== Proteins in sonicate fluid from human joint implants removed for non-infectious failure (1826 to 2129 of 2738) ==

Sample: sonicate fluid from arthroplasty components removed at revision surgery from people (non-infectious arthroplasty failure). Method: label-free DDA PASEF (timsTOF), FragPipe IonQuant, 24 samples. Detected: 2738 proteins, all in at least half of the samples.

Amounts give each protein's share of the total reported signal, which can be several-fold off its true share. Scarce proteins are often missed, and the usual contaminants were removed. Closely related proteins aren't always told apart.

1826. NT5E [P21589]; 13 ppm, found in 18 of 24
1827. KPNA3 [O00505]; 13 ppm, found in 21 of 24
1828. API5 [Q9BZZ5]; 13 ppm, found in 20 of 24
1829. MYO5A [Q9Y4I1]; 13 ppm, found in 17 of 24
1830. CARS1 [P49589]; 13 ppm, found in 22 of 24
1831. VAV1 [P15498]; 13 ppm, found in 20 of 24
1832. HSDL2 [Q6YN16]; 13 ppm, found in 20 of 24
1833. MICOS13 [Q5XKP0]; 13 ppm, found in 18 of 24
1834. RHEB [Q15382]; 13 ppm, found in 22 of 24
1835. SSRP1 [Q08945]; 13 ppm, found in 18 of 24
1836. PMM2 [O15305]; 13 ppm, found in 20 of 24
1837. SLC27A3 [Q5K4L6]; 13 ppm, found in 20 of 24
1838. PHGDH [O43175]; 13 ppm, found in 23 of 24
1839. CTPS1 [P17812]; 13 ppm, found in 20 of 24
1840. NUP155 [O75694]; 13 ppm, found in 19 of 24
1841. DAZAP1 [Q96EP5]; 13 ppm, found in 20 of 24
1842. CHP1 [Q99653]; 13 ppm, found in 18 of 24
1843. PPP2R2A [P63151]; 13 ppm, found in 21 of 24
1844. GMPR [P36959]; 13 ppm, found in 20 of 24
1845. ROMO1 [P60602]; 13 ppm, found in 13 of 24
1846. ZC3HAV1 [Q7Z2W4]; 13 ppm, found in 20 of 24
1847. AP3D1 [O14617]; 13 ppm, found in 16 of 24
1848. MARS1 [P56192]; 13 ppm, found in 18 of 24
1849. RPIA [P49247]; 13 ppm, found in 13 of 24
1850. ABI1 [Q8IZP0]; 13 ppm, found in 19 of 24
1851. RAB35 [Q15286]; 13 ppm, found in 18 of 24
1852. IKBIP [Q70UQ0]; 13 ppm, found in 16 of 24
1853. STXBP3 [O00186]; 13 ppm, found in 21 of 24
1854. RMDN3 [Q96TC7]; 13 ppm, found in 15 of 24
1855. FARSB [Q9NSD9]; 13 ppm, found in 21 of 24
1856. PSMD10 [O75832]; 13 ppm
1857. CRLF1 [O75462]; 13 ppm, found in 12 of 24
1858. DKC1 [O60832]; 13 ppm, found in 18 of 24
1859. DNAJA2 [O60884]; 12 ppm, found in 21 of 24
1860. GALNT2 [Q10471]; 12 ppm, found in 15 of 24
1861. PPBP [P02775]; 12 ppm, found in 16 of 24
1862. SMC1A [Q14683]; 12 ppm, found in 16 of 24
1863. BTD [P43251]; 12 ppm, found in 20 of 24
1864. VWA1 [Q6PCB0]; 12 ppm, found in 18 of 24
1865. ALDH18A1 [P54886]; 12 ppm, found in 17 of 24
1866. CCAR2 [Q8N163]; 12 ppm, found in 19 of 24
1867. DPYD [Q12882]; 12 ppm, found in 19 of 24
1868. RBX1 [P62877]; 12 ppm, found in 19 of 24
1869. SCAMP3 [O14828]; 12 ppm, found in 18 of 24
1870. RANBP2 [P49792]; 12 ppm, found in 18 of 24
1871. DNPEP [Q9ULA0]; 12 ppm, found in 18 of 24
1872. ELMO1 [Q92556]; 12 ppm, found in 18 of 24
1873. PRPF40A [O75400]; 12 ppm, found in 17 of 24
1874. SRRM1 [Q8IYB3]; 12 ppm, found in 21 of 24
1875. TOP1 [P11387]; 12 ppm, found in 16 of 24
1876. AIF1 [P55008]; 12 ppm, found in 15 of 24
1877. HIBCH [Q6NVY1]; 12 ppm, found in 17 of 24
1878. IGLC7 [A0M8Q6]; 12 ppm, found in 21 of 24
1879. UBXN6 [Q9BZV1]; 12 ppm, found in 19 of 24
1880. GLA [P06280]; 12 ppm, found in 19 of 24
1881. FNDC1 [Q4ZHG4]; 12 ppm, found in 17 of 24
1882. DRG2 [P55039]; 12 ppm, found in 20 of 24
1883. ATP13A1 [Q9HD20]; 12 ppm, found in 17 of 24
1884. CDK2 [P24941]; 12 ppm, found in 15 of 24
1885. COPE [O14579]; 12 ppm, found in 17 of 24
1886. ME1 [P48163]; 12 ppm, found in 17 of 24
1887. PFDN6 [O15212]; 12 ppm, found in 18 of 24
1888. PABPC4 [Q13310]; 12 ppm, found in 17 of 24
1889. LRRC15 [Q8TF66]; 12 ppm, found in 19 of 24
1890. GHITM [Q9H3K2]; 12 ppm, found in 15 of 24
1891. DENR [O43583]; 12 ppm, found in 20 of 24
1892. UTRN [P46939]; 12 ppm, found in 15 of 24
1893. UBE2O [Q9C0C9]; 12 ppm, found in 16 of 24
1894. STMN1 [P16949]; 12 ppm, found in 15 of 24
1895. NMES1 [Q9C002]; 12 ppm, found in 17 of 24
1896. PAFAH1B3 [Q15102]; 12 ppm, found in 23 of 24
1897. SLC29A1 [Q99808]; 12 ppm, found in 16 of 24
1898. METAP2 [P50579]; 11 ppm, found in 19 of 24
1899. CHID1 [Q9BWS9]; 11 ppm, found in 20 of 24
1900. HMOX2 [P30519]; 11 ppm, found in 17 of 24
1901. NDUFA11 [Q86Y39]; 11 ppm, found in 17 of 24
1902. CNPY3 [Q9BT09]; 11 ppm, found in 18 of 24
1903. NDUFB9 [Q9Y6M9]; 11 ppm, found in 17 of 24
1904. EIF3K [Q9UBQ5]; 11 ppm, found in 18 of 24
1905. PARVA [Q9NVD7]; 11 ppm, found in 12 of 24
1906. TIMM50 [Q3ZCQ8]; 11 ppm, found in 16 of 24
1907. CHMP4A [Q9BY43]; 11 ppm, found in 18 of 24
1908. PDS5B [Q9NTI5]; 11 ppm, found in 18 of 24
1909. BIN2 [Q9UBW5]; 11 ppm, found in 18 of 24
1910. RETSAT [Q6NUM9]; 11 ppm, found in 15 of 24
1911. CELF2 [O95319]; 11 ppm, found in 16 of 24
1912. ATP5MJ [P56378]; 11 ppm, found in 17 of 24
1913. AIMP1 [Q12904]; 11 ppm, found in 17 of 24
1914. RP2 [O75695]; 11 ppm, found in 17 of 24
1915. THUMPD1 [Q9NXG2]; 11 ppm, found in 17 of 24
1916. ACOT13 [Q9NPJ3]; 11 ppm, found in 16 of 24
1917. APOC4 [P55056]; 11 ppm, found in 15 of 24
1918. CXCL12 [P48061]; 11 ppm, found in 21 of 24
1919. CLC [Q05315]; 11 ppm, found in 16 of 24
1920. IGLV6-57 [P01721]; 11 ppm, found in 22 of 24
1921. CRKL [P46109]; 11 ppm, found in 22 of 24
1922. RAD50 [Q92878]; 11 ppm, found in 18 of 24
1923. PAM [P19021]; 11 ppm, found in 16 of 24
1924. PLBD2 [Q8NHP8]; 11 ppm, found in 19 of 24
1925. BLMH [Q13867]; 11 ppm, found in 20 of 24
1926. NAPRT [Q6XQN6]; 11 ppm, found in 20 of 24
1927. SUPT16H [Q9Y5B9]; 11 ppm, found in 16 of 24
1928. GNA14 [O95837]; 11 ppm, found in 20 of 24
1929. VAPB [O95292]; 11 ppm, found in 17 of 24
1930. RAD23B [P54727]; 11 ppm, found in 17 of 24
1931. NUP93 [Q8N1F7]; 11 ppm, found in 16 of 24
1932. PITRM1 [Q5JRX3]; 11 ppm, found in 17 of 24
1933. RRAGA [Q7L523]; 11 ppm, found in 18 of 24
1934. TWF1 [Q12792]; 11 ppm, found in 17 of 24
1935. VPS18 [Q9P253]; 11 ppm, found in 17 of 24
1936. UAP1 [Q16222]; 11 ppm, found in 22 of 24
1937. ICAM1 [P05362]; 11 ppm, found in 15 of 24
1938. ACOX1 [Q15067]; 11 ppm, found in 15 of 24
1939. RAB31 [Q13636]; 11 ppm, found in 20 of 24
1940. TM9SF4 [Q92544]; 11 ppm, found in 18 of 24
1941. SYNGR2 [O43760]; 11 ppm, found in 18 of 24
1942. AGK [Q53H12]; 11 ppm, found in 16 of 24
1943. ARHGAP45 [Q92619]; 11 ppm, found in 19 of 24
1944. PEA15 [Q15121]; 11 ppm, found in 20 of 24
1945. TSG101 [Q99816]; 11 ppm, found in 19 of 24
1946. PROCR [Q9UNN8]; 11 ppm, found in 20 of 24
1947. SRP72 [O76094]; 11 ppm, found in 18 of 24
1948. MAP1S [Q66K74]; 11 ppm, found in 18 of 24
1949. ETFDH [Q16134]; 11 ppm, found in 20 of 24
1950. RAB27A [P51159]; 11 ppm, found in 20 of 24
1951. CARM1 [Q86X55]; 11 ppm, found in 17 of 24
1952. PRG3 [Q9Y2Y8]; 11 ppm, found in 12 of 24
1953. IGKV6-21 [A0A0C4DH24]; 11 ppm, found in 17 of 24
1954. DCPS [Q96C86]; 11 ppm, found in 19 of 24
1955. SEC24B [O95487]; 11 ppm, found in 16 of 24
1956. VKORC1 [Q9BQB6]; 11 ppm, found in 13 of 24
1957. MYH1 [P12882]; 11 ppm, found in 14 of 24
1958. UBA6 [A0AVT1]; 10 ppm, found in 19 of 24
1959. ARHGEF6 [Q15052]; 10 ppm, found in 14 of 24
1960. PTTG1IP [P53801]; 10 ppm, found in 14 of 24
1961. RAB32 [Q13637]; 10 ppm, found in 15 of 24
1962. PRKCB [P05771]; 10 ppm, found in 18 of 24
1963. EPS15 [P42566]; 10 ppm, found in 18 of 24
1964. SLC2A3 [P11169]; 10 ppm, found in 19 of 24
1965. UAP1L1 [Q3KQV9]; 10 ppm, found in 22 of 24
1966. LAMTOR3 [Q9UHA4]; 10 ppm, found in 15 of 24
1967. CSNK1A1 [P48729]; 10 ppm, found in 16 of 24
1968. NEDD8 [Q15843]; 10 ppm, found in 20 of 24
1969. ITGA2B [P08514]; 10 ppm, found in 13 of 24
1970. STIM1 [Q13586]; 10 ppm, found in 18 of 24
1971. MZB1 [Q8WU39]; 10 ppm, found in 12 of 24
1972. SAP18 [O00422]; 10 ppm, found in 18 of 24
1973. NRBP1 [Q9UHY1]; 10 ppm, found in 21 of 24
1974. NECAP2 [Q9NVZ3]; 10 ppm, found in 20 of 24
1975. MYO1B [O43795]; 10 ppm, found in 15 of 24
1976. SUGT1 [Q9Y2Z0]; 10 ppm, found in 19 of 24
1977. MAPRE2 [Q15555]; 10 ppm, found in 18 of 24
1978. PLSCR1 [O15162]; 10 ppm, found in 18 of 24
1979. ENPP1 [P22413]; 10 ppm, found in 17 of 24
1980. DOK2 [O60496]; 10 ppm, found in 20 of 24
1981. EIF3G [O75821]; 10 ppm, found in 23 of 24
1982. CPOX [P36551]; 10 ppm, found in 17 of 24
1983. NUP205 [Q92621]; 10 ppm, found in 17 of 24
1984. PLAA [Q9Y263]; 10 ppm, found in 20 of 24
1985. GABARAP [O95166]; 10 ppm, found in 18 of 24
1986. SMPD4 [Q9NXE4]; 10 ppm, found in 16 of 24
1987. NDUFA4 [O00483]; 10 ppm, found in 16 of 24
1988. ARHGEF2 [Q92974]; 10 ppm, found in 19 of 24
1989. SEPTIN6 [Q14141]; 10 ppm, found in 20 of 24
1990. SMARCA5 [O60264]; 10 ppm, found in 18 of 24
1991. TIGAR [Q9NQ88]; 10 ppm, found in 21 of 24
1992. DOCK8 [Q8NF50]; 10 ppm, found in 20 of 24
1993. CTNNA1 [P35221]; 10 ppm, found in 17 of 24
1994. LCP2 [Q13094]; 10 ppm, found in 19 of 24
1995. SYNE3 [Q6ZMZ3]; 10 ppm, found in 18 of 24
1996. COPS6 [Q7L5N1]; 9.9 ppm, found in 17 of 24
1997. BANF1 [O75531]; 9.9 ppm, found in 16 of 24
1998. IGHV4-4 [A0A075B6R2]; 9.8 ppm, found in 15 of 24
1999. WAS [P42768]; 9.8 ppm, found in 20 of 24
2000. SKIC8 [Q9GZS3]; 9.8 ppm, found in 19 of 24
2001. SNAP23 [O00161]; 9.8 ppm, found in 17 of 24
2002. RGS10 [O43665]; 9.8 ppm, found in 18 of 24
2003. UFM1 [P61960]; 9.8 ppm, found in 18 of 24
2004. SYPL1 [Q16563]; 9.8 ppm, found in 17 of 24
2005. NPLOC4 [Q8TAT6]; 9.7 ppm, found in 22 of 24
2006. NPTN [Q9Y639]; 9.7 ppm, found in 15 of 24
2007. GOLGB1 [Q14789]; 9.7 ppm, found in 17 of 24
2008. XRN2 [Q9H0D6]; 9.7 ppm, found in 15 of 24
2009. TMBIM1 [Q969X1]; 9.7 ppm, found in 18 of 24
2010. UFC1 [Q9Y3C8]; 9.7 ppm, found in 21 of 24
2011. FAM114A1 [Q8IWE2]; 9.7 ppm, found in 15 of 24
2012. KEL [P23276]; 9.7 ppm, found in 16 of 24
2013. SFXN1 [Q9H9B4]; 9.7 ppm, found in 18 of 24
2014. PURB [Q96QR8]; 9.7 ppm, found in 18 of 24
2015. RCC1 [P18754]; 9.6 ppm, found in 17 of 24
2016. IGFBP5 [P24593]; 9.6 ppm, found in 14 of 24
2017. MAT2A [P31153]; 9.6 ppm, found in 18 of 24
2018. TK2 [O00142]; 9.6 ppm, found in 18 of 24
2019. PITPNB [P48739]; 9.6 ppm, found in 17 of 24
2020. IFI35 [P80217]; 9.6 ppm, found in 16 of 24
2021. CIRBP [Q14011]; 9.6 ppm, found in 17 of 24
2022. RAB6D [Q53S08]; 9.6 ppm, found in 18 of 24
2023. IGKV1D-13 [A0A0B4J2D9]; 9.5 ppm, found in 14 of 24
2024. FKBP8 [Q14318]; 9.5 ppm, found in 19 of 24
2025. PLCG2 [P16885]; 9.5 ppm, found in 18 of 24
2026. FECH [P22830]; 9.5 ppm, found in 16 of 24
2027. UCHL1 [P09936]; 9.5 ppm, found in 16 of 24
2028. SLC25A19 [Q9HC21]; 9.5 ppm, found in 17 of 24
2029. COASY [Q13057]; 9.5 ppm, found in 18 of 24
2030. MYL9 [P24844]; 9.5 ppm, found in 14 of 24
2031. CPQ [Q9Y646]; 9.4 ppm, found in 20 of 24
2032. SLC30A7 [Q8NEW0]; 9.4 ppm, found in 15 of 24
2033. DDX21 [Q9NR30]; 9.4 ppm, found in 15 of 24
2034. FAF2 [Q96CS3]; 9.4 ppm, found in 21 of 24
2035. SUN1 [O94901]; 9.4 ppm, found in 18 of 24
2036. PNPLA6 [Q8IY17]; 9.4 ppm, found in 18 of 24
2037. NDUFS5 [O43920]; 9.4 ppm, found in 18 of 24
2038. IGKV1-12 [A0A0C4DH73]; 9.4 ppm, found in 20 of 24
2039. SRC [P12931]; 9.3 ppm, found in 20 of 24
2040. RFTN1 [Q14699]; 9.3 ppm, found in 19 of 24
2041. MACROH2A2 [Q9P0M6]; 9.3 ppm, found in 16 of 24
2042. ADAR [P55265]; 9.3 ppm, found in 17 of 24
2043. IGFBP6 [P24592]; 9.2 ppm, found in 20 of 24
2044. CDH13 [P55290]; 9.2 ppm, found in 17 of 24
2045. EXOC4 [Q96A65]; 9.2 ppm, found in 17 of 24
2046. TRAPPC3 [O43617]; 9.2 ppm, found in 22 of 24
2047. EIF1 [P41567]; 9.2 ppm, found in 18 of 24
2048. LSM2 [Q9Y333]; 9.2 ppm, found in 15 of 24
2049. LMF2 [Q9BU23]; 9.2 ppm, found in 17 of 24
2050. AKT1 [P31749]; 9.2 ppm, found in 20 of 24
2051. PADI4 [Q9UM07]; 9.1 ppm, found in 12 of 24
2052. SMAP [O00193]; 9.1 ppm, found in 20 of 24
2053. NDUFB7 [P17568]; 9.1 ppm, found in 17 of 24
2054. PTGS1 [P23219]; 9.1 ppm, found in 17 of 24
2055. NIT1 [Q86X76]; 9.1 ppm, found in 19 of 24
2056. SF3A3 [Q12874]; 9.1 ppm, found in 17 of 24
2057. MPI [P34949]; 9 ppm, found in 15 of 24
2058. SOAT1 [P35610]; 9 ppm, found in 16 of 24
2059. LFNG [Q8NES3]; 9 ppm, found in 17 of 24
2060. HVCN1 [Q96D96]; 9 ppm, found in 15 of 24
2061. UCHL3 [P15374]; 9 ppm, found in 17 of 24
2062. STX4 [Q12846]; 9 ppm, found in 16 of 24
2063. YKT6 [O15498]; 8.9 ppm, found in 18 of 24
2064. ADAM10 [O14672]; 8.9 ppm, found in 19 of 24
2065. QNG1 [Q5T6V5]; 8.9 ppm, found in 22 of 24
2066. ERAP2 [Q6P179]; 8.9 ppm, found in 13 of 24
2067. COPS8 [Q99627]; 8.9 ppm, found in 15 of 24
2068. SNX17 [Q15036]; 8.9 ppm, found in 19 of 24
2069. FAP [Q12884]; 8.9 ppm, found in 20 of 24
2070. PTPN12 [Q05209]; 8.9 ppm, found in 17 of 24
2071. CSDE1 [O75534]; 8.9 ppm, found in 20 of 24
2072. EIF2B1 [Q14232]; 8.8 ppm, found in 22 of 24
2073. PDCD10 [Q9BUL8]; 8.8 ppm, found in 18 of 24
2074. UBE2I [P63279]; 8.8 ppm, found in 20 of 24
2075. ITPR1 [Q14643]; 8.8 ppm, found in 16 of 24
2076. FN3KRP [Q9HA64]; 8.8 ppm, found in 20 of 24
2077. PKLR [P30613]; 8.8 ppm, found in 15 of 24
2078. SNRPF [P62306]; 8.7 ppm, found in 18 of 24
2079. TYROBP [O43914]; 8.7 ppm, found in 16 of 24
2080. IGHV3-38-3 [P0DTE1]; 8.7 ppm, found in 15 of 24
2081. CERT1 [Q9Y5P4]; 8.7 ppm, found in 21 of 24
2082. DTX3L [Q8TDB6]; 8.7 ppm, found in 17 of 24
2083. VPS16 [Q9H269]; 8.6 ppm, found in 17 of 24
2084. ARL1 [P40616]; 8.6 ppm, found in 16 of 24
2085. SRSF10 [O75494]; 8.6 ppm, found in 17 of 24
2086. PRKRA [O75569]; 8.6 ppm, found in 18 of 24
2087. ISG15 [P05161]; 8.5 ppm, found in 22 of 24
2088. SH3GLB1 [Q9Y371]; 8.5 ppm, found in 17 of 24
2089. VPS26C [O14972]; 8.5 ppm, found in 20 of 24
2090. NDUFA5 [Q16718]; 8.5 ppm, found in 16 of 24
2091. AIMP2 [Q13155]; 8.5 ppm, found in 16 of 24
2092. PRAF2 [O60831]; 8.4 ppm, found in 15 of 24
2093. TRAM1 [Q15629]; 8.4 ppm, found in 15 of 24
2094. NDUFA12 [Q9UI09]; 8.4 ppm, found in 16 of 24
2095. HSD3B7 [Q9H2F3]; 8.4 ppm, found in 19 of 24
2096. SNX27 [Q96L92]; 8.4 ppm, found in 14 of 24
2097. TRPV2 [Q9Y5S1]; 8.4 ppm, found in 16 of 24
2098. PCYT1A [P49585]; 8.4 ppm, found in 19 of 24
2099. IL1RN [P18510]; 8.3 ppm, found in 20 of 24
2100. MMRN2 [Q9H8L6]; 8.3 ppm, found in 13 of 24
2101. LECT2 [O14960]; 8.3 ppm, found in 20 of 24
2102. WNK1 [Q9H4A3]; 8.3 ppm, found in 17 of 24
2103. ALDH1L2 [Q3SY69]; 8.3 ppm, found in 14 of 24
2104. HELZ2 [Q9BYK8]; 8.3 ppm, found in 17 of 24
2105. IGLV2-14 [P01704]; 8.3 ppm, found in 16 of 24
2106. DCUN1D1 [Q96GG9]; 8.2 ppm, found in 17 of 24
2107. CDK5RAP3 [Q96JB5]; 8.2 ppm, found in 18 of 24
2108. MINPP1 [Q9UNW1]; 8.2 ppm, found in 23 of 24
2109. CSNK2B [P67870]; 8.2 ppm, found in 16 of 24
2110. GYPC [P04921]; 8.2 ppm, found in 16 of 24
2111. IST1 [P53990]; 8.2 ppm, found in 17 of 24
2112. SEC63 [Q9UGP8]; 8.2 ppm, found in 16 of 24
2113. EPHA2 [P29317]; 8.2 ppm, found in 13 of 24
2114. KIF13B [Q9NQT8]; 8.1 ppm, found in 19 of 24
2115. STK24 [Q9Y6E0]; 8.1 ppm, found in 17 of 24
2116. CNN3 [Q15417]; 8.1 ppm, found in 12 of 24
2117. SUMO1 [P63165]; 8.1 ppm, found in 17 of 24
2118. FARP1 [Q9Y4F1]; 8.1 ppm, found in 15 of 24
2119. AK4 [P27144]; 8.1 ppm, found in 19 of 24
2120. CMBL [Q96DG6]; 8.1 ppm, found in 18 of 24
2121. NIPSNAP1 [Q9BPW8]; 8 ppm, found in 15 of 24
2122. FCGR3B [O75015]; 8 ppm, found in 20 of 24
2123. CLTB [P09497]; 8 ppm, found in 18 of 24
2124. MMP3 [P08254]; 8 ppm, found in 14 of 24
2125. CYB5A [P00167]; 8 ppm, found in 15 of 24
2126. GIMAP1 [Q8WWP7]; 8 ppm, found in 15 of 24
2127. ELMO2 [Q96JJ3]; 8 ppm, found in 16 of 24
2128. RHOT2 [Q8IXI1]; 8 ppm, found in 17 of 24
2129. DDRGK1 [Q96HY6]; 8 ppm, found in 15 of 24